## Polar metabolites and fatty acids in human melanoma cells (negative-ion LC-MS)

Human melanoma cells were profiled by untargeted reversed-phase LC-MS in negative ion mode. The material pools cells with and without knockdown of SIRT5, grown under different media conditions. SIRT5 is a mitochondrial NAD+-dependent sirtuin that removes succinyl, malonyl and glutaryl groups from lysine residues and so tunes enzymes of the TCA cycle, fatty acid oxidation and nitrogen metabolism.

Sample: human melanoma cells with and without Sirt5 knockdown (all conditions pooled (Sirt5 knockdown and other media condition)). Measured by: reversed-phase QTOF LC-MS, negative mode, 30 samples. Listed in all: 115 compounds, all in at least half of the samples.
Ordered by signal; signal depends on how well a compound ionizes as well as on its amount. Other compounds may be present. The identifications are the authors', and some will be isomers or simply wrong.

Citric acid; Isocitric acid; UDP-N-acetylgalactosamine; N-Acetylserine; Glutamic acid; Threonine; Malic acid; Stearic acid; Palmitic acid; Glutathione disulfide or Glutathione; Pantothenic acid; N-Acetylaspartic acid; Lyxose; Gulonic acid; Arabinose.
Xylose; Gluconic acid; UDP-N-acetylglucosamine; Phenylalanine; Glucose 6-phosphate; Glucose 1-phosphate; Mannose 6-phosphate; Galactose 1-phosphate; Tyrosine; Succinic acid; Methylmalonic acid; NAD+; LPC 16:0; Leucine or Isoleucine; 4-Methyl-2-oxovaleric acid.
Cytidine; Aspartic acid; Fructose; N-Acetylglutamic acid; Oleic acid; Elaidic acid or Vaccenic acid; trans-Aconitic acid; 3-Methyl-2-oxovaleric acid; Taurine; Maleic acid; 3-Phosphoglyceric acid; cis-Aconitic acid; Myristic acid; Glycerophosphocholine; Arachidonic acid.
N-Acetylneuraminic acid; Fumaric acid; Glycerol 2-phosphate; Heptadecanoic acid; Adenosine; Deoxycytidine; Phosphocreatine; Inosine; Folic acid; PC 16:0_18:0; GDP-mannose; Azelaic acid; UMP; Dehydroascorbic acid; 3-Hydroxy-3-methylglutaric acid.
FA 22:6; 3-Hydroxybenzaldehyde; Benzoic acid; 4-Hydroxybenzaldehyde; Ribose 5-phosphate; AMP; GDP-fucose; ADP-glucose; Uridine; FAD; Guanosine; Hippuric acid; Methionine; Histidine; Suberic acid.
Palmitoleic acid; dGMP; Glutaric acid or gamma-Butyrolactone; Diacetyl; Phytanic acid; Linoleic acid; Allantoin; Xanthosine; N-Acetylalanine; Phenyl acetate; Hydroxyphenyllactic acid; Arginine; Sebacic acid; Arachidic acid; Serine.
N-Acetylmethionine; Xanthine; Phosphoethanolamine; Lignoceric acid; Pyridoxal 5'-phosphate; Lauric acid; Lysine; Monomethyl glutaric acid; ADP-ribose; 5'-Methylthioadenosine; Adipic acid or 3-Methylglutaric acid; 2-Methylglutaric acid; LPE 18:0; Adenine; Nervonic acid.
FA 20:1; Salicylic acid; 3,4-Dihydroxymandelic acid; Galacturonic acid; Glucuronic acid; 3-Methyladipic acid or Pimelic acid; 5-Aminopentanoic acid; Purine; Valine; LPC 20:0.

Citrate and isocitrate lead the list, with malate, glutamate and threonine close behind, as expected for the acidic, polar side of central carbon metabolism. Nucleotide sugars such as UDP-N-acetylgalactosamine and UDP-N-acetylglucosamine rank high, alongside free saturated fatty acids.